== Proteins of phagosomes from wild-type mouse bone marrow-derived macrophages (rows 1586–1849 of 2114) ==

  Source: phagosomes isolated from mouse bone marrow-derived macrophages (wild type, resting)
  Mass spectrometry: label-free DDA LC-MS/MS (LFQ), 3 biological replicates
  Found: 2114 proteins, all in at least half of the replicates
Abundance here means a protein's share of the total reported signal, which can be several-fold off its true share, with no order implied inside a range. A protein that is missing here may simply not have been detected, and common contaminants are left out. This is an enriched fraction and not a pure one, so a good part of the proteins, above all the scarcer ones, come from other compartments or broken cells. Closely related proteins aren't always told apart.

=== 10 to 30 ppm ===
  Aladin (Aaas) [known location: nucleus and nuclear pore complex]
  ATP-binding cassette sub-family F member 2 (Abcf2)
  Phosphatidylserine lipase ABHD16A (Abhd16a) [known location: membrane]
  Short/branched chain specific acyl-CoA dehydrogenase, mitochondrial (Acadsb) [known location: mitochondrion]
  Golgi resident protein GCP60 (Acbd3) [known location: Golgi and mitochondrion]
  Acyl-coenzyme A thioesterase 13 (Acot13) [known location: cytoplasm and cytosol]
  Gamma-adducin (Add3) [known location: cytoplasm and cytoskeleton]
  N(4)-(beta-N-acetylglucosaminyl)-L-asparaginase (Aga) [known location: lysosome]
  Ferroptosis suppressor protein 1 (Aifm2) [known location: lipid droplet and cell membrane]
  Alpha-1,3/1,6-mannosyltransferase ALG2 (Alg2) [known location: endoplasmic reticulum]
  Ankyrin repeat domain-containing protein 13A (Ankrd13a) [known location: cell membrane and late endosome]
  AP-1 complex subunit sigma-1A (Ap1s1) [known location: Golgi and cytoplasmic vesicle membrane]
  Rho GTPase-activating protein 1 (Arhgap1) [known location: cytoplasm]
  Outer mitochondrial transmembrane helix translocase (Atad1) [known location: mitochondrion and peroxisome]
  Polyamine-transporting ATPase 13A2 (Atp13a2) [known location: lysosome and late endosome membrane]
  ATP synthase F(1) complex subunit epsilon, mitochondrial (Atp5f1e) [known location: mitochondrion]
  Renin receptor (Atp6ap2) [known location: endoplasmic reticulum and lysosome]
  Attractin (Atrn) [known location: cell membrane]
  Bcl-2 homologous antagonist/killer (Bak1) [known location: mitochondrion]
  Vesicle transport protein SEC20 (Bnip1) [known location: endoplasmic reticulum and mitochondrion]
  BolA-like protein 1 (Bola1) [known location: mitochondrion]
  Bromodomain-containing protein 4 (Brd4) [known location: nucleus and chromosome]
  eIF5-mimic protein 2 (Bzw1)
  Complement component 1 Q subcomponent-binding protein, mitochondrial (C1qbp) [known location: mitochondrion and nucleus]
  Phospholipid transfer protein C2CD2L (C2cd2l) [known location: endoplasmic reticulum and cell membrane]
  Complement component C8 beta chain (C8b) [known location: secreted and target cell membrane]
  Calcyclin-binding protein (Cacybp) [known location: nucleus and cytoplasm]
  Calcium homeostasis modulator protein 2 (Calhm2) [known location: cell membrane]
  Cell division cycle and apoptosis regulator protein 1 (Ccar1) [known location: cytoplasm and perinuclear region]
  Coiled-coil domain-containing protein 12 (Ccdc12)
  Myeloid cell surface antigen CD33 (Cd33) [known location: cell membrane]
  Hsp90 co-chaperone Cdc37 (Cdc37) [known location: cytoplasm]
  Cyclin-dependent kinase 2 (Cdk2) [known location: cytoplasm and cytoskeleton]
  Phosphatidate cytidylyltransferase 2 (Cds2) [known location: endoplasmic reticulum]
  Cell adhesion molecule CEACAM1 (Ceacam1) [known location: cell membrane and lateral cell membrane]
  Ceramide kinase (Cerk) [known location: cytoplasm and cell membrane]
  Calcineurin B homologous protein 1 (Chp1) [known location: nucleus and cytoplasm]
  Cyclin-dependent kinases regulatory subunit 1 (Cks1b)
  C-type lectin domain family 4 member D (Clec4d) [known location: cell membrane]
  Collagen alpha-1(XVIII) chain (Col18a1) [known location: secreted and extracellular space]
  Cytoplasmic polyadenylation element-binding protein 4 (Cpeb4) [known location: cytoplasm and cell projection]
  Cleavage and polyadenylation specificity factor subunit 6 (Cpsf6) [known location: nucleus and nucleoplasm]
  Protein disulfide isomerase Creld1 (Creld1) [known location: membrane]
  Cysteine-rich PDZ-binding protein (Cript) [known location: cytoplasm and synapse]
  C-X-C chemokine receptor type 4 (Cxcr4) [known location: cell membrane and cell junction]
  Cytochrome c, somatic (Cycs) [known location: mitochondrion]
  Dephospho-CoA kinase domain-containing protein (Dcakd)
  Dehydrogenase/reductase SDR family member 4 (Dhrs4) [known location: peroxisome]
  Disco-interacting protein 2 homolog B (Dip2b) [known location: cell projection and dendrite]
  DnaJ homolog subfamily B member 1 (Dnajb1) [known location: cytoplasm and nucleus]
  DnaJ homolog subfamily B member 14 (Dnajb14) [known location: endoplasmic reticulum and nucleus]
  Dynamin-3 (Dnm3) [known location: cytoplasm and cytoskeleton]
  Docking protein 1 (Dok1) [known location: cytoplasm and nucleus]
  Destrin (Dstn)
  Cytoplasmic dynein 1 light intermediate chain 1 (Dync1li1) [known location: cytoplasm and chromosome]
  Extracellular matrix protein 1 (Ecm1) [known location: secreted and extracellular space]
  EH domain-binding protein 1-like protein 1 (Ehbp1l1) [known location: endosome and recycling endosome]
  Eukaryotic translation initiation factor 1A, X-chromosomal (Eif1ax/Eif1a) [known location: cytoplasm]
  Eukaryotic translation initiation factor 2 subunit 3, X-linked (Eif2s3x/Eif2s3y) [known location: cytoplasm and cytosol]
  Eukaryotic translation initiation factor 3 subunit M (Eif3m) [known location: cytoplasm]
  Eukaryotic translation initiation factor 6 (Eif6) [known location: cytoplasm and nucleus]
  EMILIN-2 (Emilin2) [known location: secreted and extracellular space]
  E1A-binding protein p400 (Ep400) [known location: nucleus]
  Band 4.1-like protein 1 (Epb41l1) [known location: cytoplasm and cytoskeleton]
  Endoplasmic reticulum lectin 1 (Erlec1) [known location: endoplasmic reticulum]
  Endoplasmic reticulum metallopeptidase 1 (Ermp1) [known location: endoplasmic reticulum]
  Eukaryotic peptide chain release factor subunit 1 (Etf1) [known location: cytoplasm]
  Exocyst complex component 1 (Exoc1) [known location: midbody and midbody ring]
  Exocyst complex component 2 (Exoc2) [known location: midbody and midbody ring]
  Protein FAM107B (Fam107b)
  Protein FAM3C (Fam3c) [known location: secreted and cytoplasmic vesicle]
  F-BAR domain only protein 2 (Fcho2) [known location: membrane and clathrin-coated pit]
  FYVE, RhoGEF and PH domain-containing protein 4 (Fgd4) [known location: cytoplasm and cytoskeleton]
  Four and a half LIM domains protein 3 (Fhl3) [known location: nucleus and cytoplasm]
  Formin-binding protein 1 (Fnbp1) [known location: cytoplasm and cytoskeleton]
  FXYD domain-containing ion transport regulator 5 (Fxyd5) [known location: cell membrane and basolateral cell membrane]
  FYVE and coiled-coil domain-containing protein 1 (Fyco1) [known location: cytoplasmic vesicle and autophagosome]
  Ganglioside-induced differentiation-associated protein 2 (Gdap2)
  Lysophospholipase D GDPD1 (Gdpd1) [known location: cytoplasm and membrane]
  Golgi SNAP receptor complex member 1 (Gosr1) [known location: Golgi]
  GPALPP motifs-containing protein 1 (Gpalpp1)
  G-protein coupled receptor 183 (Gpr183) [known location: cell membrane]
  G-protein coupled receptor 84 (Gpr84) [known location: cell membrane]
  Phospholipid hydroperoxide glutathione peroxidase GPX4 (Gpx4) [known location: mitochondrion and cytoplasm]
  Very-long-chain (3R)-3-hydroxyacyl-CoA dehydratase 3 (Hacd3) [known location: endoplasmic reticulum]
  Hydroxyacyl-coenzyme A dehydrogenase, mitochondrial (Hadh) [known location: mitochondrion and nucleus]
  3-hydroxyisobutyrate dehydrogenase, mitochondrial (Hibadh) [known location: mitochondrion]
  Hexokinase-2 (Hk2) [known location: mitochondrion and cytoplasm]
  3-hydroxyacyl-CoA dehydrogenase type-2 (Hsd17b10) [known location: mitochondrion]
  3-keto-steroid reductase/17-beta-hydroxysteroid dehydrogenase 7 (Hsd17b7) [known location: endoplasmic reticulum]
  Interferon alpha/beta receptor 1 (Ifnar1) [known location: cell membrane and late endosome]
  Interferon gamma receptor 1 (Ifngr1) [known location: cell membrane]
  Insulin-like growth factor 2 (Igf2) [known location: secreted]
  Insulin-like growth factor-binding protein 4 (Igfbp4) [known location: secreted]
  Interleukin-17 receptor A (Il17ra) [known location: cell membrane]
  Ras GTPase-activating-like protein IQGAP2 (Iqgap2)
  Inositol 1,4,5-triphosphate receptor associated 2 (Irag2) [known location: cytoplasm and endoplasmic reticulum]
  Iron-sulfur cluster assembly enzyme ISCU (Iscu) [known location: mitochondrion]
  E3 ubiquitin-protein ligase Itchy (Itch) [known location: cell membrane and cytoplasm]
  Kinesin-like protein KIF13A (Kif13a) [known location: Golgi and cytoplasm]
  Lipid droplet-associated hydrolase (Ldah) [known location: lipid droplet and endoplasmic reticulum]
  LEM domain-containing protein 2 (Lemd2) [known location: nucleus and cytoplasm]
  DNA ligase 1 (Lig1) [known location: nucleus]
  Protein lin-7 homolog C (Lin7c) [known location: cell membrane and basolateral cell membrane]
  Lamin-B1 (Lmnb1) [known location: nucleus]
  Protein LSM14 homolog A (Lsm14a) [known location: cytoplasm and p-body]
  Macrophage receptor MARCO (Marco) [known location: cell membrane]
  DNA replication licensing factor MCM5 (Mcm5) [known location: nucleus and chromosome]
  Melanoma inhibitory activity protein 2 (Mia2) [known location: endoplasmic reticulum]
  Proliferation marker protein Ki-67 (Mki67) [known location: chromosome and nucleus]
  Monofunctional C1-tetrahydrofolate synthase, mitochondrial (Mthfd1l) [known location: mitochondrion]
  Bifunctional methylenetetrahydrofolate dehydrogenase/cyclohydrolase, mitochondrial (Mthfd2) [known location: mitochondrion]
  Multivesicular body subunit 12A (Mvb12a) [known location: cytoplasm and cytoskeleton]
  Myosin-14 (Myh14)
  Napsin-A (Napsa) [known location: secreted]
  Nck-associated protein 1-like (Nckap1l) [known location: membrane and cytoplasm]
  NADH dehydrogenase [ubiquinone] 1 beta subcomplex subunit 10 (Ndufb10) [known location: mitochondrion]
  E3 ubiquitin-protein ligase NEDD4-like (Nedd4l) [known location: cytoplasm and Golgi]
  Nuclear factor related to kappa-B-binding protein (Nfrkb) [known location: nucleus]
  Na(+)/H(+) exchange regulatory cofactor NHE-RF1 (Nherf1) [known location: cytoplasm and apical cell membrane]
  NHL repeat-containing protein 3 (Nhlrc3)
  Protein NipSnap homolog 3B (Nipsnap3b) [known location: cytoplasm and cytosol]
  NSFL1 cofactor p47 (Nsfl1c) [known location: nucleus and Golgi]
  Nuclear mitotic apparatus protein 1 (Numa1) [known location: nucleus and nucleoplasm]
  Protein odr-4 homolog (Odr4) [known location: membrane]
  Propionyl-CoA carboxylase beta chain, mitochondrial (Pccb) [known location: mitochondrion]
  Prefoldin subunit 2 (Pfdn2) [known location: nucleus and cytoplasm]
  ATP-dependent 6-phosphofructokinase, platelet type (Pfkp) [known location: cytoplasm]
  GPI-anchor transamidase component PIGT (Pigt) [known location: endoplasmic reticulum]
  1-phosphatidylinositol 3-phosphate 5-kinase (Pikfyve) [known location: endosome membrane and early endosome membrane]
  Perilipin-3 (Plin3) [known location: lipid droplet and endosome membrane]
  Multifunctional procollagen lysine hydroxylase and glycosyltransferase LH3 (Plod3) [known location: rough endoplasmic reticulum and endoplasmic reticulum]
  RNA-binding protein PNO1 (Pno1) [known location: nucleus and nucleolus]
  Protein phosphatase 1 regulatory subunit 21 (Ppp1r21) [known location: early endosome]
  Polyglutamine-binding protein 1 (Pqbp1) [known location: nucleus and cytoplasmic granule]
  Protein regulator of cytokinesis 1 (Prc1) [known location: nucleus and cytoplasm]
  Major prion protein (Prnp) [known location: cell membrane and Golgi]
  Proteasome subunit alpha type-1 (Psma1) [known location: cytoplasm and nucleus]
  Proteasome subunit alpha type-4 (Psma4) [known location: cytoplasm and nucleus]
  Proteasome subunit alpha type-6 (Psma6) [known location: cytoplasm and nucleus]
  Proteasome subunit alpha type-7 (Psma7) [known location: cytoplasm and nucleus]
  Proteasome subunit beta type-1 (Psmb1) [known location: cytoplasm and nucleus]
  Prostaglandin G/H synthase 1 (Ptgs1) [known location: microsome membrane and endoplasmic reticulum]
  Receptor-type tyrosine-protein phosphatase S (Ptprs) [known location: cell membrane and cell projection]
  PX domain-containing protein kinase-like protein (Pxk) [known location: cytoplasm and cell membrane]
  Uncharacterized protein C1orf198 homolog (Q8C3W1) [known location: cytoplasm]
  Ras-related protein Rab-24 (Rab24) [known location: cytoplasm and cytosol]
  Ras-related protein Rab-34 (Rab34) [known location: cytoplasm and Golgi]
  RNA guanine-N7 methyltransferase activating subunit (Ramac) [known location: nucleus]
  Retinoic acid receptor responder protein 2 (Rarres2) [known location: secreted]
  Arginine--tRNA ligase, cytoplasmic (Rars1) [known location: cytoplasm and cytosol]
  RNA-binding protein 26 (Rbm26)
  Protein RCC2 (Rcc2) [known location: nucleus and nucleolus]
  Rhomboid-related protein 4 (Rhbdd1) [known location: endoplasmic reticulum and mitochondrion]
  Ribonuclease 4 (Rnase4) [known location: secreted]
  E3 ubiquitin-protein ligase RNF130 (Rnf130) [known location: membrane and cytoplasm]
  E3 ubiquitin-protein ligase RNF149 (Rnf149) [known location: membrane]
  Rho-associated protein kinase 2 (Rock2) [known location: cytoplasm and cell membrane]
  Large ribosomal subunit protein uL3 (Rpl3) [known location: nucleus and nucleolus]
  Large ribosomal subunit protein eL43 (Rpl37a) [known location: cytoplasm]
  Large ribosomal subunit protein eL6 (Rpl6) [known location: cytoplasm and cytosol]
  Large ribosomal subunit protein eL8 (Rpl7a) [known location: cytoplasm]
  Large ribosomal subunit protein uL2 (Rpl8) [known location: cytoplasm]
  Small ribosomal subunit protein uS14 (Rps29) [known location: cytoplasm and cytosol]
  Small ribosomal subunit protein eS4 (Rps4x) [known location: cytoplasm and nucleus]
  Protein S100-A11 (S100a11) [known location: cytoplasm and nucleus]
  SAM and SH3 domain-containing protein 1 (Sash1) [known location: cytoplasm]
  SAM and SH3 domain-containing protein 3 (Sash3)
  N-terminal kinase-like protein (Scyl1) [known location: cytoplasm and cytoskeleton]
  Signal peptidase complex catalytic subunit SEC11C (Sec11c) [known location: endoplasmic reticulum]
  Protein transport protein Sec23A (Sec23a) [known location: cytoplasmic vesicle and copii-coated vesicle membrane]
  Septin-11 (Septin11) [known location: cytoplasm and cytoskeleton]
  Serine incorporator 1 (Serinc1) [known location: endoplasmic reticulum]
  Serine incorporator 3 (Serinc3) [known location: cell membrane and Golgi]
  Splicing factor 3A subunit 3 (Sf3a3) [known location: nucleus]
  Splicing factor 3B subunit 3 (Sf3b3) [known location: nucleus]
  Serine/threonine-protein kinase Sgk3 (Sgk3) [known location: cytoplasmic vesicle and early endosome]
  Solute carrier family 12 member 2 (Slc12a2) [known location: basolateral cell membrane]
  Solute carrier family 22 member 4 (Slc22a4) [known location: apical cell membrane and mitochondrion]
  Mitochondrial 2-oxoglutarate/malate carrier protein (Slc25a11) [known location: mitochondrion]
  Long-chain fatty acid transport protein 1 (Slc27a1) [known location: cell membrane and mitochondrion]
  Equilibrative nucleoside transporter 1 (Slc29a1) [known location: basolateral cell membrane and apical cell membrane]
  Zinc transporter ZIP6 (Slc39a6) [known location: cell membrane and cell projection]
  Sodium bicarbonate cotransporter 3 (Slc4a7) [known location: basolateral cell membrane and apical cell membrane]
  Acid sphingomyelinase-like phosphodiesterase 3b (Smpdl3b) [known location: secreted and cell membrane]
  U1 small nuclear ribonucleoprotein A (Snrpa) [known location: nucleus]
  Small nuclear ribonucleoprotein E (Snrpe) [known location: cytoplasm and cytosol]
  Small nuclear ribonucleoprotein G (Snrpg) [known location: cytoplasm and cytosol]
  Sorting nexin-11 (Snx11) [known location: cell membrane and endosome]
  Spatacsin (Spg11) [known location: cytoplasm and cytosol]
  Protein spinster homolog 1 (Spns1) [known location: lysosome]
  Signal recognition particle subunit SRP54 (Srp54) [known location: nucleus and cytoplasm]
  Serine/arginine-rich splicing factor 1 (Srsf1) [known location: cytoplasm and nucleus]
  Single-stranded DNA-binding protein, mitochondrial (Ssbp1) [known location: mitochondrion]
  Suppressor of tumorigenicity 14 protein homolog (St14) [known location: membrane]
  Serine/threonine-protein kinase 38 (Stk38) [known location: nucleus and cytoplasm]
  Dolichyl-diphosphooligosaccharide--protein glycosyltransferase subunit STT3B (Stt3b) [known location: endoplasmic reticulum]
  Syntaxin-18 (Stx18) [known location: endoplasmic reticulum and Golgi]
  Syntaxin-5 (Stx5) [known location: endoplasmic reticulum and Golgi]
  Inactive C-alpha-formylglycine-generating enzyme 2 (Sumf2) [known location: endoplasmic reticulum]
  Pre-mRNA-splicing factor SYF2 (Syf2) [known location: nucleus]
  Synergin gamma (Synrg) [known location: cytoplasm and cytosol]
  Transforming acidic coiled-coil-containing protein 1 (Tacc1) [known location: cytoplasm and nucleus]
  Thrombomodulin (Thbd) [known location: membrane]
  Mitochondrial import inner membrane translocase subunit TIM50 (Timm50) [known location: mitochondrion]
  Transmembrane 9 superfamily member 4 (Tm9sf4) [known location: membrane and Golgi]
  Transmembrane emp24 domain-containing protein 2 (Tmed2) [known location: cytoplasmic vesicle membrane and cytoplasmic vesicle]
  Endosomal/lysosomal proton channel TMEM175 (Tmem175) [known location: endosome membrane and lysosome]
  Transmembrane protein 19 (Tmem19) [known location: membrane]
  Transmembrane protein 192 (Tmem192) [known location: lysosome and late endosome]
  Transmembrane protein 87A (Tmem87a) [known location: cell membrane and Golgi]
  Torsin-4A (Tor4a) [known location: membrane]
  Two pore channel protein 2 (Tpcn2) [known location: late endosome membrane and lysosome]
  Tropomyosin alpha-4 chain (Tpm4) [known location: cytoplasm and cytoskeleton]
  Nucleoprotein TPR (Tpr) [known location: nucleus and nuclear pore complex]
  TRAF-type zinc finger domain-containing protein 1 (Trafd1)
  Trafficking protein particle complex subunit 5 (Trappc5) [known location: Golgi and endoplasmic reticulum]
  E3 ubiquitin/ISG15 ligase TRIM25 (Trim25) [known location: cytoplasm and stress granule]
  Tubulin alpha-4A chain (Tuba4a) [known location: cytoplasm and cytoskeleton]
  Twinfilin-2 (Twf2) [known location: cytoplasm and cytoskeleton]
  Thioredoxin-like protein 1 (Txnl1) [known location: cytoplasm and nucleus]
  UDP-N-acetylhexosamine pyrophosphorylase-like protein 1 (Uap1l1)
  Ubiquitin-conjugating enzyme E2 variant 1 (Ube2v1/Ube2v2) [known location: nucleus]
  Ubiquitin-like protein 3 (Ubl3) [known location: cell membrane]
  Ubiquitin-like protein 5 (Ubl5) [known location: cytoplasm and nucleus]
  Ubiquitin domain-containing protein 1 (Ubtd1)
  Cytochrome b-c1 complex subunit 8 (Uqcrq) [known location: mitochondrion]
  UV radiation resistance-associated protein (Uvrag) [known location: late endosome and lysosome]
  Vesicle-associated membrane protein 4 (Vamp4) [known location: Golgi]
  Vacuolar protein-sorting-associated protein 25 (Vps25) [known location: cytoplasm and endosome membrane]
  Serine/threonine-protein kinase VRK2 (Vrk2) [known location: cytoplasm and endoplasmic reticulum]
  Vacuolar protein sorting-associated protein VTA1 homolog (Vta1) [known location: cytoplasm and endosome membrane]
  WW domain-binding protein 2 (Wbp2) [known location: cytoplasm and nucleus]
  WD repeat-containing protein 48 (Wdr48) [known location: nucleus and cytoplasm]
  YTH domain-containing family protein 1 (Ythdf1) [known location: cytoplasm and p-body]
  Outer kinetochore KNL1 complex subunit ZWINT (Zwint) [known location: nucleus and chromosome]

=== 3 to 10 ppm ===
  Polyunsaturated fatty acid 5-lipoxygenase (Alox5) [known location: cytoplasm and nucleus]
  Rho GTPase-activating protein 12 (Arhgap12)
  BCL2/adenovirus E1B 19 kDa protein-interacting protein 2 (Bnip2/Atcay) [known location: cytoplasm and perinuclear region]
  Coactosin-like protein (Cotl1) [known location: cytoplasm and cytoskeleton]
  Cytokine receptor common subunit beta (Csf2rb/Csf2rb2) [known location: membrane]
  ATP-dependent RNA helicase DDX19A (Ddx19a) [known location: cytoplasm and nucleus]
  Dehydrogenase/reductase SDR family member 7B (Dhrs7b) [known location: endoplasmic reticulum]
  Delta(3,5)-Delta(2,4)-dienoyl-CoA isomerase, mitochondrial (Ech1) [known location: mitochondrion and peroxisome]
  RNA-binding protein FXR2 (Fxr2) [known location: cytoplasm and cytoplasmic ribonucleoprotein granule]
  Guanine nucleotide-binding protein subunit alpha-12 (Gna12) [known location: cell membrane and lateral cell membrane]
  Guanine nucleotide-binding protein subunit alpha-15 (Gna15)
  Volume-regulated anion channel subunit LRRC8C (Lrrc8c) [known location: cell membrane and endoplasmic reticulum]
  Alpha-mannosidase 2 (Man2a1) [known location: Golgi]
  MICOS complex subunit MIC13 (Micos13) [known location: mitochondrion]
  Ubiquitin carboxyl-terminal hydrolase MINDY-1 (Mindy1)
  Nectin-4 (Nectin4) [known location: cell membrane and cell junction]
  Parkinson disease protein 7 homolog (Park7) [known location: cell membrane and cytoplasm]
  Phosphatidylethanolamine-binding protein 1 (Pebp1) [known location: cytoplasm]
  Plasminogen receptor (KT) (Plgrkt) [known location: cell membrane]
  Presenilin-2 (Psen2) [known location: endoplasmic reticulum and Golgi]
  Rab11 family-interacting protein 1 (Rab11fip1) [known location: recycling endosome and cytoplasmic vesicle]
  Reticulophagy regulator 3 (Retreg3) [known location: endoplasmic reticulum]
  Serine/threonine-protein kinase 10 (Stk10) [known location: cell membrane]
  Succinate--CoA ligase [GDP-forming] subunit beta, mitochondrial (Suclg2) [known location: mitochondrion]
  Transmembrane 6 superfamily member 1 (Tm6sf1) [known location: lysosome]
  Trafficking protein particle complex subunit 4 (Trappc4) [known location: postsynaptic cell membrane and Golgi]
  Protein tweety homolog 3 (Ttyh3) [known location: cell membrane]
  Ubiquitin carboxyl-terminal hydrolase 8 (Usp8) [known location: cytoplasm and nucleus]